Proteome of liver from wild-type diet-induced obese male mice (1 to 371 of 5573)

Livers were taken from wild-type male mice made obese and insulin resistant by high-fat feeding. They served as controls in a study of mice lacking inceptor, the insulin inhibitory receptor, which ends insulin and IGF1 receptor signalling. Whole-tissue lysates were digested and measured by label-free data-independent mass spectrometry.

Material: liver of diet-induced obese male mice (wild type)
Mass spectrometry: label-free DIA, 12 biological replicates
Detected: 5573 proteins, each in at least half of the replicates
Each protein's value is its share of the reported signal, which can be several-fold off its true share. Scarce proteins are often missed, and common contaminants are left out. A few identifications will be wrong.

Rank	Symbol	Accession	Protein name	Abundance (ppm)	Found in
1	Hbb-bs	A8DUK4	GLOBIN domain-containing protein	51000	12/12
2	Gsta3	P30115	Glutathione S-transferase A3	49000	12/12
3	Hbb-b1	P02088	Hemoglobin subunit beta-1	31000	9/12
4	Hba-a1	Q91VB8	Isoform of P01942, GLOBIN domain-containing protein	29000	12/12
5	Fabp1	P12710	Fatty acid-binding protein, liver	21000	12/12
6	Atp5f1b	P56480	ATP synthase F(1) complex catalytic subunit beta, mitochondrial	12000	12/12
7	Aldh2	P47738	Aldehyde dehydrogenase, mitochondrial	11000	12/12
8	Sod1	P08228	Superoxide dismutase [Cu-Zn]	9700	12/12
9	Dbi	P31786	Acyl-CoA-binding protein	9500	12/12
10	Alb	P07724	Albumin	8000	12/12
11	Scp2	P32020	Sterol carrier protein 2	7700	12/12
12	Glud1	P26443	Glutamate dehydrogenase 1, mitochondrial	7600	12/12
13	Eef1a1	P10126	Elongation factor 1-alpha 1	7300	12/12
14	Mgst1	Q91VS7	Microsomal glutathione S-transferase 1	7200	12/12
15	Aldh1a1	P24549	Aldehyde dehydrogenase 1A1	6200	12/12
16	Gapdh	P16858	Glyceraldehyde-3-phosphate dehydrogenase	5900	12/12
17	H4c1	P62806	Histone H4	5700	12/12
18	Ca3	P16015	Carbonic anhydrase 3	5700	12/12
19	Hspe1	Q64433	10 kDa heat shock protein, mitochondrial	5600	12/12
20	Aldh4a1	Q8CHT0	Delta-1-pyrroline-5-carboxylate dehydrogenase, mitochondrial	5200	12/12
21	Ahcy	P50247	Adenosylhomocysteinase	4800	12/12
22	Acat2	Q8CAY6	Acetyl-CoA acetyltransferase, cytosolic	4700	12/12
23	Khk	A0A0J9YU79	Isoform of P97328, Ketohexokinase	4700	12/12
24	Arg1	Q61176	Arginase-1	4600	12/12
25	Suclg1	Q9WUM5	Succinate--CoA ligase [ADP/GDP-forming] subunit alpha, mitochondrial	4600	12/12
26	Gpx1	P11352	Glutathione peroxidase 1	4200	12/12
27	Cyb5a	G5E850	Isoform of P56395, Cytochrome b5	3900	12/12
28	Txn	P10639	Thioredoxin	3600	12/12
29	Fah	P35505	Fumarylacetoacetase	3600	12/12
30	Cat	P24270	Catalase	3500	12/12
31	Gm20441	G3UYJ7	Gm20441 readthrough, Predicted gene 20441	3500	7/12
32	Slc25a5	P51881	ADP/ATP translocase 2	3500	12/12
33	Ldha	P06151	L-lactate dehydrogenase A chain	3500	12/12
34	Selenbp1	P17563	Methanethiol oxidase	3400	12/12
35	Glo1	Q9CPU0	Lactoylglutathione lyase	3300	12/12
36	Cycs	P62897	Cytochrome c, somatic	3300	12/12
37	Idh1	O88844	Isocitrate dehydrogenase [NADP] cytoplasmic	3200	12/12
38	Cps1	Q8C196	Carbamoyl-phosphate synthase [ammonia], mitochondrial	3200	12/12
39	Rps4x	P62702	Small ribosomal subunit protein eS4	3000	12/12
40	Prdx5	P99029	Peroxiredoxin-5, mitochondrial	3000	12/12
41	Aldh1l1	Q8R0Y6	Cytosolic 10-formyltetrahydrofolate dehydrogenase	2900	12/12
42	Hmgcs2	P54869	Hydroxymethylglutaryl-CoA synthase, mitochondrial	2900	12/12
43	Ass1	P16460	Argininosuccinate synthase	2900	12/12
44	Tpi1	P17751	Triosephosphate isomerase	2900	12/12
45	Gstz1	A0A1Y7VJZ2	Isoform of Q9WVL0, Maleylacetoacetate isomerase	2900	12/12
46	Ces3b	Q8VCU1	Carboxylesterase 3B	2900	12/12
47	Prdx1	P35700	Peroxiredoxin-1	2800	12/12
48	Mdh1	P14152	Malate dehydrogenase, cytoplasmic	2800	12/12
49	Gnmt	Q9QXF8	Glycine N-methyltransferase	2700	12/12
50	Rpl7a	P12970	Large ribosomal subunit protein eL8	2700	12/12
51	Acaa2	Q8BWT1	3-ketoacyl-CoA thiolase, mitochondrial	2600	12/12
52	Ephx2	P34914	Bifunctional epoxide hydrolase 2	2600	12/12
53	Gstm1	P10649	Glutathione S-transferase Mu 1	2600	12/12
54	Aldob	Q91Y97	Fructose-bisphosphate aldolase B	2600	12/12
55	Qdpr	Q8BVI4	Dihydropteridine reductase	2600	12/12
56	Glul	P15105	Glutamine synthetase	2500	12/12
57	Uox	P25688	Uricase	2500	12/12
58	P4hb	P09103	Protein disulfide-isomerase	2500	12/12
59	Prdx6	D3Z0Y2	Isoform of O08709, Peroxiredoxin-6	2500	12/12
60	Got2	P05202	Aspartate aminotransferase, mitochondrial	2500	12/12
61	Mat1a	Q91X83	S-adenosylmethionine synthase isoform type-1	2500	12/12
62	Atp5f1a	Q03265	ATP synthase F(1) complex subunit alpha, mitochondrial	2500	12/12
63	Tkfc	Q8VC30	Triokinase/FMN cyclase	2300	12/12
64	Sardh	Q99LB7	Sarcosine dehydrogenase, mitochondrial	2300	12/12
65	Hsp90ab1	P11499	Heat shock protein HSP 90-beta	2200	12/12
66	Atp5pd	Q9DCX2	ATP synthase peripheral stalk subunit d, mitochondrial	2200	12/12
67	Acaa1a	Q921H8	3-ketoacyl-CoA thiolase A, peroxisomal	2200	12/12
68	Rps9	Q6ZWN5	Small ribosomal subunit protein uS4	2100	12/12
69	Eif5a	P63242	Eukaryotic translation initiation factor 5A-1	2000	12/12
70	Adh1	P00329	Alcohol dehydrogenase 1	2000	12/12
71	Ndufa4	Q62425	Cytochrome c oxidase subunit NDUFA4	1900	12/12
72	Cox6c	Q9CPQ1	Cytochrome c oxidase subunit 6C	1900	12/12
73	Bhmt	O35490	Betaine--homocysteine S-methyltransferase 1	1900	12/12
74	Abcd3	P55096	ATP-binding cassette sub-family D member 3	1900	12/12
75	Hspa5	P20029	Endoplasmic reticulum chaperone BiP	1900	12/12
76	Pdia4	P08003	Protein disulfide-isomerase A4	1900	12/12
77	Sult2a8	Q8BGL3	Sulfotransferase 2A8	1900	12/12
78	Atp5po	Q9DB20	ATP synthase peripheral stalk subunit OSCP, mitochondrial	1900	12/12
79	Acadm	P45952	Medium-chain specific acyl-CoA dehydrogenase, mitochondrial	1900	12/12
80	Cox6a1	P43024	Cytochrome c oxidase subunit 6A1, mitochondrial	1900	12/12
81	Mthfd1	Q922D8	C-1-tetrahydrofolate synthase, cytoplasmic	1800	12/12
82	Tuba4a	P68368	Tubulin alpha-4A chain	1800	12/12
83	Sord	Q64442	Sorbitol dehydrogenase	1800	12/12
84	Gstm2	P15626	Glutathione S-transferase Mu 2	1800	12/12
85	Mif	P34884	Macrophage migration inhibitory factor	1700	12/12
86	Acads	Q07417	Short-chain specific acyl-CoA dehydrogenase, mitochondrial	1700	12/12
87	Pah	P16331	Phenylalanine-4-hydroxylase	1700	12/12
88	Oat	P29758	Ornithine aminotransferase, mitochondrial	1700	12/12
89	Hsp90b1	P08113	Endoplasmin	1700	12/12
90	Hspd1	P63038	60 kDa heat shock protein, mitochondrial	1600	12/12
91	Mdh2	P08249	Malate dehydrogenase, mitochondrial	1600	12/12
92	Fasn	P19096	Fatty acid synthase	1600	12/12
93	Ces1d	Q8VCT4	Carboxylesterase 1D	1600	12/12
94	Krt8	P11679	Keratin, type II cytoskeletal 8	1500	12/12
95	Rida	P52760	2-iminobutanoate/2-iminopropanoate deaminase	1500	12/12
96	Fh	P97807	Fumarate hydratase, mitochondrial	1500	12/12
97	Cox6b1	P56391	Cytochrome c oxidase subunit 6B1	1500	12/12
98	Eci1	P42125	Enoyl-CoA delta isomerase 1, mitochondrial	1400	12/12
99	Decr1	Q9CQ62	2,4-dienoyl-CoA reductase [(3E)-enoyl-CoA-producing], mitochondrial	1400	12/12
100	Hint1	P70349	Adenosine 5'-monophosphoramidase HINT1	1400	12/12
101	Slc25a3	Q8VEM8	Solute carrier family 25 member 3	1400	12/12
102	Tkt	P40142	Transketolase	1400	12/12
103	Hspa8	P63017	Heat shock cognate 71 kDa protein	1400	12/12
104	Gstt1	Q64471	Glutathione S-transferase theta-1	1300	12/12
105	Por	P37040	NADPH--cytochrome P450 reductase	1300	12/12
106	Gpd1	P13707	Glycerol-3-phosphate dehydrogenase [NAD(+)], cytoplasmic	1300	12/12
107	Lactb2	Q99KR3	Endoribonuclease LACTB2	1300	12/12
108	Rps18	P62270	Small ribosomal subunit protein uS13	1300	12/12
109	Rps27a	P62983	Ubiquitin-ribosomal protein eS31 fusion protein	1300	12/12
110	Baat	Q91X34	Bile acid-CoA:amino acid N-acyltransferase	1300	12/12
111	Aldh3a2	P47740	Aldehyde dehydrogenase family 3 member A2	1200	12/12
112	Qprt	Q91X91	Nicotinate-nucleotide pyrophosphorylase [carboxylating]	1200	12/12
113	Ssr1	Q9CY50	Translocon-associated protein subunit alpha	1200	12/12
114	Mup1	P11588	Major urinary protein 1	1200	12/12
115	Acat1	Q8QZT1	Acetyl-CoA acetyltransferase, mitochondrial	1200	12/12
116	Pgk1	P09411	Phosphoglycerate kinase 1	1200	12/12
117	Selenbp2	Q63836	Selenium-binding protein 2	1200	12/12
118	Ppia	P17742	Peptidyl-prolyl cis-trans isomerase A	1200	12/12
119	Sult1a1	E9QNL5	Isoform of P52840, Sulfotransferase	1200	12/12
120	Inmt	P40936	Indolethylamine N-methyltransferase	1200	12/12
121	Otc	P11725	Ornithine transcarbamylase, mitochondrial	1200	12/12
122	Nme1	P15532	Nucleoside diphosphate kinase A	1200	12/12
123	Rpl26	P61255	Large ribosomal subunit protein uL24	1200	12/12
124	Rpl12	P35979	Large ribosomal subunit protein uL11	1200	12/12
125	Pklr	E9Q509	Isoform of P53657, Pyruvate kinase	1200	12/12
126	Pcx	E9QPD7	Isoform of Q05920, Pyruvate carboxylase	1200	12/12
127	Ca2	P00920	Carbonic anhydrase 2	1100	12/12
128	Akr1a1	Q9JII6	Aldo-keto reductase family 1 member A1	1100	12/12
129	Sec14l2	Q99J08	SEC14-like protein 2	1100	12/12
130	Gstp1	P19157	Glutathione S-transferase P 1	1100	12/12
131	Etfb	Q9DCW4	Electron transfer flavoprotein subunit beta	1100	12/12
132	Ndufv1	Q91YT0	NADH dehydrogenase [ubiquinone] flavoprotein 1, mitochondrial	1100	12/12
133	Ttc36	Q8VBW8	Tetratricopeptide repeat protein 36	1100	12/12
134	Pgam1	Q9DBJ1	Phosphoglycerate mutase 1	1100	12/12
135	Asl	Q91YI0	Argininosuccinate lyase	1100	12/12
136	Abhd14b	E9QN99	Isoform of Q8VCR7, AB hydrolase-1 domain-containing protein	1100	12/12
137	Cox5a	P12787	Cytochrome c oxidase subunit 5A, mitochondrial	1100	12/12
138	Slc25a1	Q8JZU2	Tricarboxylate transport protein, mitochondrial	1100	12/12
139	Aco1	P28271	Cytoplasmic aconitate hydratase	1100	12/12
140	Pdia3	P27773	Protein disulfide-isomerase A3	1100	12/12
141	Pcbd1	P61458	Pterin-4-alpha-carbinolamine dehydratase	1100	12/12
142	Ak2	Q9WTP6	Adenylate kinase 2, mitochondrial	1100	12/12
143	Etfdh	Q921G7	Electron transfer flavoprotein-ubiquinone oxidoreductase, mitochondrial	1000	12/12
144	Ndufa7	Q9Z1P6	NADH dehydrogenase [ubiquinone] 1 alpha subcomplex subunit 7	1000	12/12
145	Rgn	Q64374	Regucalcin	1000	12/12
146	Atp5mg	Q9CPQ8	ATP synthase F(0) complex subunit g, mitochondrial	1000	12/12
147	Eef1d	A0A0R4J1E2	Isoform of P57776, Elongation factor 1-delta	1000	12/12
148	Adh5	P28474	Alcohol dehydrogenase class-3	1000	12/12
149	Ddah1	Q9CWS0	N(G),N(G)-dimethylarginine dimethylaminohydrolase 1	1000	12/12
150	Atp5f1c	Q91VR2	ATP synthase F(1) complex subunit gamma, mitochondrial	1000	12/12
151	Akr1c6	P70694	Estradiol 17 beta-dehydrogenase 5	1000	12/12
152	Fmo5	P97872	Flavin-containing monooxygenase 5	1000	12/12
153	Acadl	A0A0R4J083	Isoform of P51174, Long-chain specific acyl-CoA dehydrogenase, mitochondrial	1000	12/12
154	Lap3	Q9CPY7	Cytosol aminopeptidase	980	12/12
155	Calr	P14211	Calreticulin	980	12/12
156	Gsto1	O09131	Glutathione S-transferase omega-1	980	12/12
157	Rpl21	O09167	Large ribosomal subunit protein eL21	970	12/12
158	Ehhadh	Q9DBM2	Peroxisomal bifunctional enzyme	970	12/12
159	Rpl15	Q9CZM2	Large ribosomal subunit protein eL15	940	12/12
160	Mtch2	Q791V5	Mitochondrial carrier homolog 2	940	12/12
161	Haao	Q78JT3	3-hydroxyanthranilate 3,4-dioxygenase	930	12/12
162	Rpl10a	A0A3B2WBL1	Isoform of P53026, Ribosomal protein	930	12/12
163	Ebp	P70245	3-beta-hydroxysteroid-Delta(8),Delta(7)-isomerase	920	12/12
164	Pygl	Q9ET01	Glycogen phosphorylase, liver form	910	12/12
165	Eno1	P17182	Alpha-enolase	910	12/12
166	Mettl26	Q9DCS2	Methyltransferase-like 26	900	12/12
167	Fbp1	Q9QXD6	Fructose-1,6-bisphosphatase 1	900	12/12
168	Spr	Q91XH5	Isoform of Q64105, Sepiapterin reductase	890	12/12
169	Cryz	P47199	Quinone oxidoreductase	890	12/12
170	Akr7a2	Q8CG76	Aflatoxin B1 aldehyde reductase member 2	880	12/12
171	Rpl18	P35980	Large ribosomal subunit protein eL18	860	12/12
172	Arf3	P61205	ADP-ribosylation factor 3	860	11/12
173	Maob	Q8BW75	Amine oxidase [flavin-containing] B	850	12/12
174	Ftl1	Q9CPX4	Isoform of P29391, Ferritin	850	12/12
175	Rpn1	Q91YQ5	Dolichyl-diphosphooligosaccharide--protein glycosyltransferase subunit 1	840	12/12
176	Gm4952	Q5FW57	Glycine N-acyltransferase-like protein	840	12/12
177	Sod2	P09671	Superoxide dismutase [Mn], mitochondrial	830	12/12
178	Rdx	P26043	Radixin	820	12/12
179	Hnrnpa2b1	O88569	Heterogeneous nuclear ribonucleoproteins A2/B1	820	12/12
180	Akr1c13	Q8VC28	Aldo-keto reductase family 1 member C13	810	12/12
181	Suclg2	Q9Z2I8	Succinate--CoA ligase [GDP-forming] subunit beta, mitochondrial	810	12/12
182	Hpd	P49429	4-hydroxyphenylpyruvate dioxygenase	810	12/12
183	Rpl18a	P62717	Large ribosomal subunit protein eL20	800	12/12
184	Etfa	Q99LC5	Electron transfer flavoprotein subunit alpha, mitochondrial	800	12/12
185	Cnpy2	Q9QXT0	Protein canopy homolog 2	800	12/12
186	Hnrnpa3	Q8BG05	Heterogeneous nuclear ribonucleoprotein A3	790	12/12
187	Pabpc1	P29341	Polyadenylate-binding protein 1	790	12/12
188	Actb	E9Q5F4	Isoform of P60710, Actin, cytoplasmic 1	780	9/12
189	Acad11	Q80XL6	Acyl-CoA dehydrogenase family member 11	780	12/12
190	Uqcrc1	Q9CZ13	Cytochrome b-c1 complex subunit 1, mitochondrial	770	12/12
191	Pgm1	Q9D0F9	Phosphoglucomutase-1	770	12/12
192	Ddt	O35215	D-dopachrome decarboxylase	770	12/12
193	Hsd17b4	P51660	Peroxisomal multifunctional enzyme type 2	770	12/12
194	Cyp2c29	Q64458	Cytochrome P450 2C29	740	12/12
195	Cyp2c50	Q91X77	Cytochrome P450 2C50	730	12/12
196	Cisd1	Q91WS0	CDGSH iron-sulfur domain-containing protein 1	720	12/12
197	Cltc	Q68FD5	Clathrin heavy chain 1	710	12/12
198	Uqcrb	Q9D855	Cytochrome b-c1 complex subunit 7	700	12/12
199	Acox1	Q9R0H0	Peroxisomal acyl-coenzyme A oxidase 1	700	12/12
200	Adk	P55264	Adenosine kinase	700	12/12
201	H2bc7	P10853	Histone H2B type 1-F/J/L	700	9/12
202	Aspdh	Q9DCQ2	Aspartate dehydrogenase domain-containing protein	700	12/12
203	Acadvl	P50544	Very long-chain specific acyl-CoA dehydrogenase, mitochondrial	700	12/12
204	Rpl32	P62911	Large ribosomal subunit protein eL32	700	12/12
205	Rplp2	P99027	Large ribosomal subunit protein P2	700	12/12
206	Ndufv2	Q9D6J6	NADH dehydrogenase [ubiquinone] flavoprotein 2, mitochondrial	690	12/12
207	Aldh7a1	Q9DBF1	Alpha-aminoadipic semialdehyde dehydrogenase	690	12/12
208	Serpina1a	P07758	Alpha-1-antitrypsin 1-1	680	12/12
209	Apoa2	P09813	Apolipoprotein A-II	680	12/12
210	Ces3a	Q63880	Carboxylesterase 3A	680	12/12
211	Rps25	P62852	Small ribosomal subunit protein eS25	680	12/12
212	Got1	P05201	Aspartate aminotransferase, cytoplasmic	680	12/12
213	Tmt1b	Q9DD20	Thiol S-methyltransferase TMT1B	680	12/12
214	Aco2	Q99KI0	Aconitate hydratase, mitochondrial	670	12/12
215	Acss2	Q9QXG4	Acetyl-coenzyme A synthetase, cytoplasmic	670	12/12
216	Uqcrc2	Q9DB77	Cytochrome b-c1 complex subunit 2, mitochondrial	660	12/12
217	Tst	P52196	Thiosulfate sulfurtransferase	660	12/12
218	Slc25a13	Q9QXX4	Electrogenic aspartate/glutamate antiporter SLC25A13, mitochondrial	660	12/12
219	Sytl2	Q99N50	Synaptotagmin-like protein 2	660	12/12
220	Anxa5	P48036	Annexin A5	660	12/12
221	Hadhb	Q99JY0	Trifunctional enzyme subunit beta, mitochondrial	660	12/12
222	Tf	Q921I1	Serotransferrin	660	12/12
223	Sdhb	Q9CQA3	Succinate dehydrogenase [ubiquinone] iron-sulfur subunit, mitochondrial	650	12/12
224	Txndc17	Q9CQM5	Thioredoxin domain-containing protein 17	650	12/12
225	Cth	Q8VCN5	Cystathionine gamma-lyase	650	12/12
226	Rdh7	O88451	Retinol dehydrogenase 7	650	12/12
227	Pipox	Q9D826	Peroxisomal sarcosine oxidase	640	12/12
228	Rps6	P62754	Small ribosomal subunit protein eS6	640	12/12
229	Cbr1	P48758	Carbonyl reductase [NADPH] 1	640	12/12
230	Pbld1	Q9DCG6	Phenazine biosynthesis-like domain-containing protein 1	640	12/12
231	Ppa1	Q9D819	Inorganic pyrophosphatase	640	12/12
232	Cox5b	P19536	Cytochrome c oxidase subunit 5B, mitochondrial	640	12/12
233	Rps23	P62267	Small ribosomal subunit protein uS12	640	12/12
234	Aldoa	P05064	Fructose-bisphosphate aldolase A	620	12/12
235	Rhoa	Q9QUI0	Transforming protein RhoA	610	12/12
236	Atp5pb	Q9CQQ7	ATP synthase peripheral stalk subunit b, mitochondrial	610	12/12
237	Hspa9	P38647	Stress-70 protein, mitochondrial	610	12/12
238	Bphl	Q8R164	Serine hydrolase BPHL	610	12/12
239	Ndufa9	Q9DC69	NADH dehydrogenase [ubiquinone] 1 alpha subcomplex subunit 9, mitochondrial	600	11/12
240	Hint2	Q9D0S9	Adenosine 5'-monophosphoramidase HINT2	600	12/12
241	Gcdh	Q60759	Glutaryl-CoA dehydrogenase, mitochondrial	600	12/12
242	H1-4	P43274	Histone H1.4	600	12/12
243	Ppib	P24369	Peptidyl-prolyl cis-trans isomerase B	600	12/12
244	Phb2	O35129	Prohibitin-2	590	11/12
245	Atp5f1d	Q9D3D9	ATP synthase F(1) complex subunit delta, mitochondrial	590	12/12
246	Hibadh	Q99L13	3-hydroxyisobutyrate dehydrogenase, mitochondrial	590	12/12
247	Cyp2e1	Q05421	Cytochrome P450 2E1	590	12/12
248	Tubb4b	P68372	Tubulin beta-4B chain	590	12/12
249	Pgrmc1	O55022	Membrane-associated progesterone receptor component 1	590	12/12
250	Gm20390	E9PZF0	Gm20390 readthrough, Nucleoside diphosphate kinase	580	7/12
251	Cox7a2	P48771	Cytochrome c oxidase subunit 7A2, mitochondrial	580	12/12
252	Rpl19	P84099	Large ribosomal subunit protein eL19	580	11/12
253	Cox7c	P17665	Cytochrome c oxidase subunit 7C, mitochondrial	580	11/12
254	Ephx1	Q9D379	Epoxide hydrolase 1	580	12/12
255	Ndufs5	Q99LY9	NADH dehydrogenase [ubiquinone] iron-sulfur protein 5	580	12/12
256	Gys2	Q8VCB3	Glycogen [starch] synthase, liver	580	12/12
257	Ugt1a5	B2RT14	UDP-glucuronosyltransferase	580	12/12
258	Rpl27a	P14115	Large ribosomal subunit protein uL15	570	12/12
259	Ndufa12	Q7TMF3	NADH dehydrogenase [ubiquinone] 1 alpha subcomplex subunit 12	570	12/12
260	Blvrb	Q923D2	Flavin reductase (NADPH)	570	12/12
261	Urah	Q9CRB3	5-hydroxyisourate hydrolase	560	12/12
262	Rpl6	P47911	Large ribosomal subunit protein eL6	560	12/12
263	Ywhae	P62259	14-3-3 protein epsilon	560	12/12
264	Tmem254	P0DN89	Transmembrane protein 254	560	10/12
265	Fam162a	Q9D6U8	Protein FAM162A	560	12/12
266	Atp5f1e	P56382	ATP synthase F(1) complex subunit epsilon, mitochondrial	560	12/12
267	Rpl29	P47915	Large ribosomal subunit protein eL29	560	12/12
268	Atic	Q9CWJ9	Bifunctional purine biosynthesis protein ATIC	560	12/12
269	Ugp2	Q91ZJ5	UTP--glucose-1-phosphate uridylyltransferase	550	12/12
270	Grhpr	Q91Z53	Glyoxylate reductase/hydroxypyruvate reductase	550	12/12
271	Pebp1	P70296	Phosphatidylethanolamine-binding protein 1	550	12/12
272	Rps19	Q9CZX8	Small ribosomal subunit protein eS19	550	12/12
273	Fkbp2	P45878	Peptidyl-prolyl cis-trans isomerase FKBP2	550	12/12
274	Sds	Q8VBT2	L-serine dehydratase/L-threonine deaminase	550	12/12
275	Lypla1	P97823	Acyl-protein thioesterase 1	540	12/12
276	Gbe1	Q9D6Y9	1,4-alpha-glucan-branching enzyme	540	12/12
277	Vdac1	Q60932	Non-selective voltage-gated ion channel VDAC1	530	12/12
278	Agxt2	Q3UEG6	Alanine--glyoxylate aminotransferase 2, mitochondrial	530	12/12
279	Dlst	Q9D2G2	Dihydrolipoyllysine-residue succinyltransferase component of 2-oxoglutarate dehydrogenase complex, mitochondrial	530	12/12
280	Slc39a14	Q75N73	Metal cation symporter ZIP14	530	10/12
281	Hnrnpab	Q99020	Heterogeneous nuclear ribonucleoprotein A/B	530	12/12
282	Rps16	P14131	Small ribosomal subunit protein uS9	530	12/12
283	Clpp	O88696	ATP-dependent Clp protease proteolytic subunit, mitochondrial	530	12/12
284	Hagh	G5E8T9	Isoform of Q99KB8, Hydroxyacylglutathione hydrolase, mitochondrial	530	12/12
285	Uqcrfs1	Q9CR68	Cytochrome b-c1 complex subunit Rieske, mitochondrial	520	12/12
286	Rps29	P62274	Small ribosomal subunit protein uS14	520	12/12
287	Lman1	Q9D0F3	Protein ERGIC-53	520	12/12
288	Hadha	Q8BMS1	Trifunctional enzyme subunit alpha, mitochondrial	520	12/12
289	Acsl1	P41216	Long-chain-fatty-acid--CoA ligase 1	520	12/12
290	Hal	P35492	Histidine ammonia-lyase	520	12/12
291	Rps12	P63323	Small ribosomal subunit protein eS12	520	12/12
292	Nsdhl	Q9R1J0	Sterol-4-alpha-carboxylate 3-dehydrogenase, decarboxylating	510	12/12
293	Rpl35	Q6ZWV7	Large ribosomal subunit protein uL29	510	12/12
294	2310009B15Rik	D3Z1T2	Isoform of A0A0A6YWI4, RIKEN cDNA 2310009B15 gene	510	7/12
295	Suox	Q8R086	Sulfite oxidase, mitochondrial	510	12/12
296	Ces1f	Q91WU0	Carboxylesterase 1F	510	12/12
297	Acly	Q91V92	ATP-citrate synthase	510	12/12
298	Ndufa8	Q9DCJ5	NADH dehydrogenase [ubiquinone] 1 alpha subcomplex subunit 8	510	12/12
299	Igkc	P01837	Immunoglobulin kappa constant	500	12/12
300	Gpi	P06745	Glucose-6-phosphate isomerase	500	12/12
301	Apoa1	Q00623	Apolipoprotein A-I	500	12/12
302	Rps15a	P62245	Small ribosomal subunit protein uS8	500	12/12
303	Fgb	Q8K0E8	Fibrinogen beta chain	500	12/12
304	Snd1	Q78PY7	Staphylococcal nuclease domain-containing protein 1	500	12/12
305	Pnpo	Q91XF0	Pyridoxine-5'-phosphate oxidase	500	12/12
306	Rpl24	Q8BP67	Large ribosomal subunit protein eL24	490	12/12
307	Cebpa	P53566	CCAAT/enhancer-binding protein alpha	490	12/12
308	Nit1	Q8VDK1	Deaminated glutathione amidase	490	12/12
309	Rps26	P62855	Small ribosomal subunit protein eS26	490	11/12
310	Pcca	Q91ZA3	Propionyl-CoA carboxylase alpha chain, mitochondrial	490	12/12
311	Akr1c14	Q91WT7	Aldo_ket_red domain-containing protein	490	12/12
312	Rps3a	P97351	Small ribosomal subunit protein eS1	490	12/12
313	Psmb6	Q60692	Proteasome subunit beta type-6	490	10/12
314	Cyp2a12	P56593	Cytochrome P450 2A12	490	12/12
315	Hsd17b10	Q99N15	Isoform of O08756, 17beta-hydroxysteroid dehydrogenase type 10/short chain L-3-hydroxyacyl-CoA dehydrogenase	490	12/12
316	Acsf2	Q8VCW8	Medium-chain acyl-CoA ligase ACSF2, mitochondrial	480	12/12
317	Pnp	P23492	Purine nucleoside phosphorylase	480	12/12
318	Dars1	Q922B2	Aspartate--tRNA ligase, cytoplasmic	480	12/12
319	Uroc1	Q8VC12	Urocanate hydratase	480	12/12
320	Ldhd	Q7TNG8	Probable D-lactate dehydrogenase, mitochondrial	480	12/12
321	Msra	Q9D6Y7	Mitochondrial peptide methionine sulfoxide reductase	480	12/12
322	Aldh6a1	Q9EQ20	Methylmalonate-semialdehyde/malonate-semialdehyde dehydrogenase [acylating], mitochondrial	470	12/12
323	Rps15	P62843	Small ribosomal subunit protein uS19	470	12/12
324	Mtco1	P00397	Cytochrome c oxidase subunit 1	470	10/12
325	Glyat	Q91XE0	Glycine N-acyltransferase	470	12/12
326	Cyp2d22	Q9JKY7	Cytochrome P450 CYP2D22	470	12/12
327	Atox1	O08997	Copper transport protein ATOX1	470	12/12
328	Rps20	P60867	Small ribosomal subunit protein uS10	470	12/12
329	H2ax	P27661	Histone H2AX	460	12/12
330	Ndufs2	Q91WD5	NADH dehydrogenase [ubiquinone] iron-sulfur protein 2, mitochondrial	460	12/12
331	Ptms	Q9D0J8	Parathymosin	460	12/12
332	Papss2	O88428	Bifunctional 3'-phosphoadenosine 5'-phosphosulfate synthase 2	460	12/12
333	Rpl11	Q9CXW4	Large ribosomal subunit protein uL5	460	12/12
334	Cox4i1	P19783	Cytochrome c oxidase subunit 4 isoform 1, mitochondrial	460	12/12
335	Gstm3	P19639	Glutathione S-transferase Mu 3	460	11/12
336	Coasy	Q9DBL7	Bifunctional coenzyme A synthase	450	12/12
337	Shmt1	P50431	Serine hydroxymethyltransferase, cytosolic	450	12/12
338	H2bc18	Q64525	Histone H2B type 2-B	450	9/12
339	Echs1	Q8BH95	Enoyl-CoA hydratase, mitochondrial	450	12/12
340	Ethe1	Q9DCM0	Persulfide dioxygenase ETHE1, mitochondrial	450	12/12
341	Cct4	P80315	T-complex protein 1 subunit delta	450	12/12
342	Gsta4	P24472	Glutathione S-transferase A4	450	12/12
343	Rpl22	P67984	Large ribosomal subunit protein eL22	450	11/12
344	Fth1	P09528	Ferritin heavy chain	450	12/12
345	Fdx1	P46656	Adrenodoxin, mitochondrial	450	12/12
346	Cyp2f2	P33267	Cytochrome P450 2F2	440	12/12
347	Rack1	P68040	Small ribosomal subunit protein RACK1	440	12/12
348	Acot1	O55137	Acyl-coenzyme A thioesterase 1	440	12/12
349	Sdha	Q8K2B3	Succinate dehydrogenase [ubiquinone] flavoprotein subunit, mitochondrial	430	12/12
350	Lactb	Q9EP89	Serine beta-lactamase-like protein LACTB, mitochondrial	430	12/12
351	Hnrnpl	G5E924	Isoform of Q8R081, Heterogeneous nuclear ribonucleoprotein L	430	12/12
352	Hsd11b1	P50172	11-beta-hydroxysteroid dehydrogenase 1	430	12/12
353	Rpl10	Q6ZWV3	Large ribosomal subunit protein uL16	430	12/12
354	Crip2	Q9DCT8	Cysteine-rich protein 2	430	12/12
355	Cmpk1	Q9DBP5	UMP-CMP kinase	430	12/12
356	Tubb2a	Q7TMM9	Tubulin beta-2A chain	430	12/12
357	Cox7b	P56393	Cytochrome c oxidase subunit 7B, mitochondrial	430	11/12
358	Cpox	P36552	Oxygen-dependent coproporphyrinogen-III oxidase, mitochondrial	420	12/12
359	Rplp0	P14869	Large ribosomal subunit protein uL10	420	12/12
360	Hnrnpd	Q60668	Heterogeneous nuclear ribonucleoprotein D0	420	12/12
361	Aifm1	Q9Z0X1	Apoptosis-inducing factor 1, mitochondrial	420	12/12
362	Rpl9	P51410	Large ribosomal subunit protein uL6	420	12/12
363	Cct2	P80314	T-complex protein 1 subunit beta	420	12/12
364	Nit2	Q9JHW2	Omega-amidase NIT2	420	12/12
365	Rpl23	P62830	Large ribosomal subunit protein uL14	420	12/12
366	Apoe	P08226	Apolipoprotein E	410	12/12
367	Gm49804	A0A3B2W864	Gm49804 readthrough, Nudix hydrolase domain-containing protein	410	12/12
368	Gstk1	Q9DCM2	Glutathione S-transferase kappa 1	410	12/12
369	Dhrs4	Q99LB2	Dehydrogenase/reductase SDR family member 4	410	12/12
370	Hdhd3	Q9CYW4	Haloacid dehalogenase-like hydrolase domain-containing protein 3	410	12/12
371	Eef2	P58252	Elongation factor 2	410	12/12

Hepatocyte enzymes rank high, among them glutathione S-transferase A3, liver fatty acid-binding protein, aldehyde dehydrogenases, ketohexokinase and the urea-cycle enzymes arginase-1, argininosuccinate synthase and carbamoyl-phosphate synthase. Haemoglobin chains sit at the very top, a reminder that liver tissue holds a lot of blood.